GALE (UDP-glucose 4-epimerase) in Bos taurus

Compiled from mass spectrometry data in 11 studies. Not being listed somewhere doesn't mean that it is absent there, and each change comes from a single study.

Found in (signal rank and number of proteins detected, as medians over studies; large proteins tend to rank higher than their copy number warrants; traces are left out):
* submandibular gland — rank 420 of 3100 (1 study)
* rumen epithelium — rank 490 of 3000 (1 study)
* liver — rank 370 of 720 (1 study)
* anterior pituitary — rank 910 of 3800 (1 study)
* kidney — rank 1100 of 5200 (1 study)
* MDBK cells — rank 1300 of 3100 (1 study)
* milk somatic cells — rank 940 of 1500 (1 study)
* MDBK cells (Bos taurus with Caprine alphaherpesvirus 1) — rank 1400 of 3100 (1 study)
* blastocyst — rank 1300 of 2300 (1 study)
* arcuate nucleus — rank 2700 of 4300 (1 study)
* granulosa cells — rank 2700 of 4100 (1 study)

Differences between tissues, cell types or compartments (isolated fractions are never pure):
* endometrium vs oviduct — Bos taurus decellularized extracellular matrix — 4.2-fold lower (n=10)